# Protein OPG036 (OPG036) in Vaccinia virus

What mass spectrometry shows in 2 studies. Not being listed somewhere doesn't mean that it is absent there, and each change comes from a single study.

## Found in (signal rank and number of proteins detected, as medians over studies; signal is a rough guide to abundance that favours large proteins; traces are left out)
HFFF-TERT fibroblasts (Homo sapiens with Vaccinia virus): #5000 of 8100 (1 study)

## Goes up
human HFFF-TERT fibroblasts | vaccinia virus vs mock, both with AraC for 6 h | 8.1× (n=3)
human HFFF-TERT fibroblasts | MG132 (from 2 h after infection) vs no MG132, in vaccinia virus infection at 12 h | 4.5× (n=3)
human PANC-1 pancreatic carcinoma cells | vvDD-IL15 vaccinia virus infection vs mock | 5× (n=4)
human PANC-1 pancreatic carcinoma cells | vvDD-IL2 vaccinia virus infection vs mock | 3.7× (n=4)